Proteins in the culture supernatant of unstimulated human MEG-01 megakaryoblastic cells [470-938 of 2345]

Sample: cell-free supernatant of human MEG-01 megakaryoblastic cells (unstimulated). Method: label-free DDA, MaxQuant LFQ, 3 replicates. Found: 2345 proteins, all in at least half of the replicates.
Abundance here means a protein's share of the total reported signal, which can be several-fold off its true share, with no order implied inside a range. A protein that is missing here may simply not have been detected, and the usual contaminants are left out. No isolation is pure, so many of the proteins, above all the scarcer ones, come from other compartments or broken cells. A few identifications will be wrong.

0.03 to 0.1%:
ABCE1: known location: cytoplasm and mitochondrion; ABCF1: known location: cytoplasm and nucleus; AHCYL1: known location: endoplasmic reticulum and cytoplasm; ALYREF: known location: nucleus and cytoplasm; ARF1/ARF3/ARF2: known location: Golgi and synapse; ARPC3: known location: cytoplasm and cytoskeleton; ARPC5: known location: cytoplasm and cytoskeleton; ATP5F1A: known location: mitochondrion and cell membrane; BCLAF1: known location: cytoplasm and nucleus; BLMH: known location: cytoplasm and cytoplasmic granule; BLVRA: known location: cytoplasm and cytosol; CDKN2A: known location: cytoplasm and nucleus; COL1A1: known location: secreted and extracellular space; CSRP1: known location: nucleus; DDAH2: known location: cytoplasm and mitochondrion; DDX17: known location: nucleus and nucleolus; DHX15: known location: nucleus and nucleolus; DNAJB1: known location: cytoplasm and nucleus; EHD1: known location: recycling endosome membrane and early endosome membrane; EIF3C/EIF3CL: known location: cytoplasm; EIF3G: known location: cytoplasm and nucleus; EIF4B; EIF4E: known location: cytoplasm and p-body; EIF6: known location: cytoplasm and nucleus; ELOB: known location: nucleus; EPS15: known location: cytoplasm and cell membrane; F1MCK2; FAH; FARSB: known location: cytoplasm.
FEN1: known location: nucleus and nucleolus; FKBP5: known location: cytoplasm and nucleus; FLNB: known location: cytoplasm and cell cortex; G3BP2: known location: cytoplasm and stress granule; G6PD: known location: cytoplasm and cytosol; GLRX3: known location: cytoplasm and cytosol; GRAP2: known location: nucleus and cytoplasm; GRB2: known location: nucleus and cytoplasm; GSS; H1-5: known location: nucleus and chromosome; HCLS1: known location: membrane and cytoplasm; HNRNPDL: known location: nucleus and cytoplasm; HNRNPR: known location: nucleus and microsome; HNRNPUL1: known location: nucleus; HPRT1: known location: cytoplasm; HSPE1: known location: mitochondrion; JPT1: known location: nucleus and cytoplasm; KHDRBS1: known location: nucleus and cytoplasm; KPNA2: known location: cytoplasm and nucleus; LMAN2: known location: endoplasmic reticulum and Golgi; LRPPRC: known location: mitochondrion and nucleus; LRRC59: known location: microsome membrane and endoplasmic reticulum; LUC7L2: known location: nucleus and nucleoplasm; MAGOHB: known location: nucleus; MATR3: known location: nucleus; ME1: known location: cytoplasm; MIF: known location: secreted and cytoplasm; MTA2: known location: nucleus; MTPN: known location: cytoplasm and nucleus.
MYL6; NAA15; NACA: known location: cytoplasm and nucleus; NAP1L4: known location: nucleus and cytoplasm; NEO1: known location: cell membrane; NOLC1: known location: nucleus and nucleolus; NUTF2: known location: cytoplasm and cytosol; PFDN6; PFKL: known location: cytoplasm; PGM2: known location: cytoplasm and cytosol; PPP2R2A; PPP5C: known location: nucleus and cytoplasm; PRDX3: known location: mitochondrion and cytoplasm; PRDX5: known location: mitochondrion and cytoplasm; PSMA4: known location: cytoplasm and nucleus; PSMC2: known location: cytoplasm; PSMC3: known location: cytoplasm and nucleus; PSMC4: known location: cytoplasm and nucleus; PSMC6: known location: cytoplasm and nucleus; PSMD12; PSMD3; PSMD6; RAD23B: known location: nucleus and cytoplasm; RPA1: known location: nucleus and pml body; RPL14: known location: cytoplasm; RPL19: known location: cytoplasm; RPL21: known location: cytoplasm and cytosol; RPL23: known location: cytoplasm; RPL35A: known location: cytoplasm.
RPS13: known location: cytoplasm and nucleus; RPS15A: known location: cytoplasm and nucleus; RPS17: known location: cytoplasm and nucleus; S100A8: known location: secreted and cytoplasm; SAFB: known location: nucleus; SAMSN1: known location: nucleus and cytoplasm; SEPTIN7: known location: cytoplasm and chromosome; SERPINH1: known location: endoplasmic reticulum; SNRNP70: known location: nucleus and nucleoplasm; SNRPG/SNRPGP15: known location: cytoplasm and cytosol; SORD: known location: mitochondrion and cell projection; SPARC: known location: secreted and extracellular space; SRI: known location: cytoplasm and sarcoplasmic reticulum membrane; SRM; SRP14: known location: cytoplasm; SRRT: known location: nucleus and nucleoplasm; SRSF3: known location: nucleus and cytoplasm; STAT5A: known location: cytoplasm and nucleus; STXBP5: known location: cytoplasm and cell membrane; TBCB: known location: cytoplasm and cytoskeleton; THUMPD1; TNPO1: known location: cytoplasm and nucleus; TOP1: known location: nucleus and nucleolus; TPP2: known location: cytoplasm and nucleus; TSN: known location: cytoplasm and nucleus; TXNDC17: known location: cytoplasm; TXNDC5: known location: endoplasmic reticulum; UAP1: known location: cytoplasm and cytosol; UBE2I: known location: nucleus and cytoplasm.
UBE2M; UPF1: known location: cytoplasm and p-body; WDR77: known location: nucleus and cytoplasm; YWHAH; ZYX: known location: cytoplasm and cytoskeleton.

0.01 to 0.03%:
AAMP: known location: cell membrane and cytoplasm; AASDHPPT: known location: cytoplasm and cytosol; ACAT1: known location: mitochondrion; ACAT2: known location: cytoplasm and cytosol; ACO1: known location: cytoplasm and cytosol; ACO2: known location: mitochondrion; ACOT7: known location: cytoplasm and cytosol; ACP1: known location: cytoplasm; ACTL6A: known location: nucleus; ADAR: known location: cytoplasm and nucleus; ADSL; ADSS2: known location: cytoplasm and mitochondrion; AIFM1: known location: mitochondrion and cytoplasm; ALDH9A1: known location: cytoplasm and cytosol; ALDOC; AMPD2; ANP32E: known location: cytoplasm and nucleus; ANXA5; AP2M1: known location: cell membrane and membrane; APEH: known location: cytoplasm.
API5: known location: nucleus and cytoplasm; ARCN1: known location: cytoplasm and Golgi; ARHGAP1: known location: cytoplasm; ASF1A: known location: nucleus and chromosome; ATP1A1: known location: cell membrane and basolateral cell membrane; ATP6V1A: known location: cytoplasm and cytosol; ATP6V1B2: known location: apical cell membrane and melanosome; ATXN2L: known location: membrane and cytoplasm; BAG2; BAG6: known location: cytoplasm and cytosol; BPNT1; BSG: known location: melanosome and cell membrane; BTF3: known location: cytoplasm and nucleus; BTF3L4; BTK: known location: cytoplasm and cell membrane; BUB3: known location: nucleus and chromosome; BZW1; C1QBP: known location: mitochondrion and nucleus; CAB39: known location: cytoplasm; CALU: known location: endoplasmic reticulum and Golgi.
CANX: known location: endoplasmic reticulum and mitochondrion; CAPNS1: known location: cytoplasm and cell membrane; CAPRIN1: known location: cytoplasm and cytoplasmic ribonucleoprotein granule; CAPZA2; CARM1: known location: nucleus and cytoplasm; CARS1: known location: cytoplasm; CCDC124: known location: cytoplasm and cytoskeleton; CD44: known location: cell membrane and cell projection; CFH: known location: secreted; CHD4: known location: nucleus and cytoplasm; CHMP4A: known location: cytoplasmic vesicle membrane and late endosome membrane; CHORDC1; CIAPIN1: known location: cytoplasm and nucleus; CKAP5: known location: cytoplasm and cytoskeleton; CLIC2: known location: cytoplasm and membrane; CLIC4: known location: cytoplasm and cytoskeleton; CLTA: known location: cytoplasmic vesicle membrane and membrane; CLUH; CMBL: known location: cytoplasm and cytosol; CMPK1: known location: nucleus and cytoplasm.
COPA: known location: cytoplasm and Golgi; COPB1: known location: cytoplasm and Golgi; COPB2: known location: cytoplasm and cytosol; COPG1: known location: cytoplasm and Golgi; CORO1A: known location: cytoplasm and cytoskeleton; CORO1B: known location: cytoplasm and cytoskeleton; CPPED1: known location: cytoplasm; CPSF6: known location: nucleus and nucleoplasm; CS: known location: mitochondrion; CSK: known location: cytoplasm and cell membrane; CSNK2A1/CSNK2A3: known location: nucleus; CST3: known location: secreted; CSTB: known location: cytoplasm and nucleus; CTBP1: known location: cytoplasm and nucleus; CTNNBL1: known location: nucleus and cytoplasm; CTSB: known location: lysosome and melanosome; CTTN: known location: cytoplasm and cytoskeleton; CUL1; CUL4A; CZIB.
DBI: known location: endoplasmic reticulum and Golgi; DBN1: known location: cytoplasm and cell projection; DCTN1: known location: cytoplasm and cytoskeleton; DCTN2: known location: cytoplasm and cytoskeleton; DCTPP1: known location: mitochondrion and nucleus; DDX21: known location: nucleus and nucleolus; DDX39A: known location: nucleus and cytoplasm; DDX46: known location: nucleus and cajal body; DDX6: known location: cytoplasm and p-body; DLD: known location: mitochondrion and nucleus; DNAJC8: known location: nucleus; DNM1L: known location: cytoplasm and cytosol; DNM2: known location: cytoplasm and cytoskeleton; DNMT1: known location: nucleus; DR1: known location: nucleus; DRG1: known location: nucleus and cytoplasm; DSTN; DYNLL2: known location: cytoplasm and cytoskeleton; ECH1: known location: mitochondrion and peroxisome; EFEMP1: known location: secreted and extracellular space.
EIF1: known location: cytoplasm; EIF1AX: known location: cytoplasm; EIF2B1: known location: cytoplasm and cytosol; EIF3D: known location: cytoplasm; EIF3E: known location: cytoplasm and nucleus; EIF3F: known location: cytoplasm; EIF3H: known location: cytoplasm; EIF3K: known location: nucleus and cytoplasm; EIF3M: known location: cytoplasm; EIF4H: known location: cytoplasm and perinuclear region; ELOC: known location: nucleus; EPB41: known location: cytoplasm and cytoskeleton; EPB41L2: known location: cytoplasm and cytoskeleton; EPS15L1: known location: cell membrane and nucleus; ETFA: known location: mitochondrion; ETFB: known location: mitochondrion; F1MER7; F1MJZ4; FDPS: known location: cytoplasm; FH: known location: mitochondrion and cytoplasm.
FKBP3: known location: nucleus; GBE1; GCLC; GDI1: known location: cytoplasm and Golgi; GET3: known location: cytoplasm and endoplasmic reticulum; GFUS; GGH: known location: secreted and extracellular space; GLUL: known location: cytoplasm and cytosol; GMDS; GMFG; GMPR; GNAI2: known location: cytoplasm and cytoskeleton; GNB1; GNPDA1: known location: cytoplasm; GOT1: known location: cytoplasm; GOT2: known location: mitochondrion and cell membrane; HCFC1: known location: cytoplasm and nucleus; HDAC2: known location: nucleus and cytoplasm; HEXA: known location: lysosome; HK1: known location: mitochondrion and cytoplasm.
HLA-A: known location: cell membrane and endoplasmic reticulum; HMGA1: known location: nucleus and chromosome; HMGN1: known location: nucleus and cytoplasm; HNRNPF: known location: nucleus and nucleoplasm; HNRNPH3: known location: nucleus; HSPBP1; HYOU1: known location: endoplasmic reticulum; ICAM2: known location: membrane and cell projection; IGF2BP3: known location: nucleus and cytoplasm; ILKAP: known location: cytoplasm; IPO4: known location: cytoplasm and nucleus; IPO7: known location: cytoplasm and nucleus; ISG15: known location: cytoplasm and secreted; ITPA: known location: cytoplasm; JUP: known location: cell junction and adherens junction; KIF5B: known location: cytoplasm and cytoskeleton; KPNA1: known location: cytoplasm and nucleus; KPNA4: known location: cytoplasm and nucleus; KYAT3; LARP1: known location: cytoplasm and cytoplasmic granule.
LCP2: known location: cytoplasm; LMAN1: known location: endoplasmic reticulum and Golgi; LONP1: known location: mitochondrion; LRRC47; LRRFIP1: known location: nucleus and cytoplasm; LYN: known location: cell membrane and nucleus; LYZ: known location: secreted; MACROH2A1: known location: nucleus and chromosome; MAPK1: known location: nucleus and cytoplasm; MARCKS: known location: cell membrane and cytoplasm; MARCKSL1: known location: cytoplasm and cytoskeleton; MAT2B; MCTS1: known location: cytoplasm; METAP2: known location: cytoplasm; MT1X/MT2A/MT1G; MTAP: known location: cytoplasm and nucleus; MTDH: known location: endoplasmic reticulum and nucleus; MTSS1: known location: cytoplasm and cytoskeleton; MYBBP1A: known location: cytoplasm and nucleus; MYL12B/MYL9.
MYL4; MYO1G: known location: cell membrane and cell projection; NAA50: known location: cytoplasm and nucleus; NAP1L1: known location: nucleus and melanosome; NAPA: known location: cell membrane; NAXE: known location: mitochondrion and secreted; NHERF1: known location: cytoplasm and apical cell membrane; NHLRC2: known location: cytoplasm and cytosol; NMT1: known location: cytoplasm and cytosol; NOP2: known location: nucleus and nucleolus; NOP56: known location: nucleus and nucleolus; NOP58: known location: nucleus and nucleolus; NPLOC4: known location: cytoplasm and cytosol; NRDC: known location: mitochondrion and cell projection; NSF: known location: cytoplasm; NSFL1C: known location: nucleus and Golgi; NUDCD1: known location: cytoplasm and nucleus; NUDT21: known location: nucleus and cytoplasm; NUDT4/NUDT11/NUDT10: known location: cytoplasm; NUDT5: known location: nucleus.
OSBP: known location: cytoplasm and cytosol; OXSR1: known location: cytoplasm; PABPC4: known location: cytoplasm; PAFAH1B1: known location: cytoplasm and cytoskeleton; PAFAH1B3: known location: cytoplasm; PCYT2; PDAP1; PDIA6: known location: endoplasmic reticulum and cell membrane; PFDN1; PFDN5: known location: nucleus and cytoplasm; PGLS: known location: cytoplasm; PGLYRP2: known location: secreted and membrane; PICALM: known location: cell membrane and membrane; PIP4K2A: known location: cell membrane and nucleus; PITHD1: known location: cytoplasm; PITPNB: known location: Golgi and endoplasmic reticulum; PLPBP; PNPO; PPAT; PPID: known location: cytoplasm and nucleus.
PPIH: known location: nucleus and cytoplasm; PPIL1: known location: nucleus; PRDX4: known location: cytoplasm and endoplasmic reticulum; PRKAR1A: known location: cell membrane; PRR9; PSAP: known location: lysosome and secreted; PSMA2: known location: cytoplasm and nucleus; PSMB2: known location: cytoplasm and nucleus; PSMB3: known location: cytoplasm and nucleus; PSMB4: known location: cytoplasm and nucleus; PSMB7: known location: cytoplasm and nucleus; PSMC1: known location: cytoplasm and nucleus; PSMD14; PSMD4; PSMD5; PSMD7; PSMD8; PSME3: known location: nucleus and cytoplasm; PSPC1: known location: nucleus and nucleolus; PSPH: known location: cytoplasm and cytosol.
PTPN1: known location: endoplasmic reticulum; PTPN6: known location: cytoplasm and nucleus; PYGB; QARS1: known location: cytoplasm and cytosol; RAB1B: known location: cytoplasm and membrane; RAB6D; RAB7A: known location: cytoplasmic vesicle and phagosome membrane; RALY: known location: nucleus; RANBP2: known location: nucleus and nuclear pore complex; RANBP3; RANGAP1: known location: cytoplasm and nucleus; RAP1B: known location: cell membrane and cytoplasm; RBM10: known location: nucleus; RCC1: known location: nucleus and chromosome; RNPEP: known location: secreted; RO60: known location: cytoplasm; RPA2: known location: nucleus and pml body; RPL13A: known location: cytoplasm; RPL18: known location: cytoplasm and cytosol; RPL24: known location: cytoplasm.
RPL27A: known location: cytoplasm; RPL28: known location: cytoplasm; RPL29: known location: cytoplasm; RPL31: known location: cytoplasm; RPL32: known location: cytoplasm; RPL34: known location: cytoplasm and cytosol; RPL35: known location: cytoplasm; RPL37A: known location: cytoplasm; RPL9: known location: cytoplasm; RPLP1; RPS15: known location: cytoplasm; RPS24: known location: cytoplasm and nucleus; RPS4Y1; RRBP1: known location: endoplasmic reticulum; RSL1D1: known location: nucleus and nucleolus; RSU1; RTN1: known location: endoplasmic reticulum and Golgi; RTRAF: known location: nucleus and cytoplasm; S100A9: known location: secreted and cytoplasm; S100P: known location: nucleus and cytoplasm.
SARNP: known location: nucleus; SART3: known location: nucleus and nucleoplasm; SEC31A: known location: cytoplasm and cytoplasmic vesicle; SEPTIN11: known location: cytoplasm and cytoskeleton; SERPINB6: known location: cytoplasm; SF1: known location: nucleus; SF3A3: known location: nucleus; SH3BGRL: known location: cytoplasm and cytosol; SHMT2: known location: mitochondrion and cytoplasm; SKP1; SLC1A5: known location: cell membrane and melanosome; SLC3A2: known location: apical cell membrane and cell membrane; SMARCA5: known location: nucleus and chromosome; SMARCC2: known location: nucleus; SNRPA: known location: nucleus; SNRPA1: known location: nucleus; SNRPB2: known location: nucleus; SNRPD1: known location: cytoplasm and cytosol; SNRPF: known location: cytoplasm and cytosol; SNX2: known location: early endosome membrane and cell projection.
SNX5: known location: endosome and early endosome; SOD2: known location: mitochondrion; SRC: known location: cell membrane and mitochondrion; SRP72: known location: cytoplasm and endoplasmic reticulum; SRP9: known location: cytoplasm; SRSF6: known location: nucleus; STAT3: known location: cytoplasm and nucleus; STK26: known location: cytoplasm and Golgi; STXBP2; SUB1: known location: nucleus; SUGT1: known location: cytoplasm and nucleus; SUPT5H: known location: nucleus; TBL1XR1: known location: nucleus; TCERG1: known location: nucleus; TCOF1: known location: nucleus and nucleolus; TGFB1: known location: secreted and extracellular space; TMOD3: known location: cytoplasm and cytoskeleton; TMPO: known location: nucleus and chromosome; TOP2A: known location: cytoplasm and nucleus; TPD52L2.
TRA2B: known location: nucleus; TRAP1: known location: mitochondrion; TRMT1: known location: mitochondrion and nucleus; TUBA1C: known location: cytoplasm and cytoskeleton; TUFM: known location: mitochondrion; TWF2: known location: cytoplasm and cytoskeleton; TXNDC12: known location: endoplasmic reticulum; TXNRD1: known location: cytoplasm and nucleus; U2AF1: known location: nucleus; UBA6; UBQLN1: known location: cytoplasm and nucleus; UFD1: known location: nucleus and cytoplasm; UFM1: known location: nucleus and cytoplasm; UGP2: known location: cytoplasm; UNC13D: known location: cytoplasm and membrane; UNC45A: known location: cytoplasm and perinuclear region; USP7: known location: nucleus and cytoplasm; VAT1: known location: cytoplasm and mitochondrion; VBP1: known location: cytoplasm and nucleus; VPS35: known location: cytoplasm and membrane.
WDR12: known location: nucleus and nucleolus; WDR82: known location: nucleus and chromosome; XPO5: known location: nucleus and cytoplasm; XPOT: known location: nucleus and cytoplasm; YBX3: known location: cytoplasm and nucleus; ZC3HAV1: known location: cytoplasm and nucleus; ZNF207: known location: nucleus and chromosome; ZNRD2: known location: cytoplasm.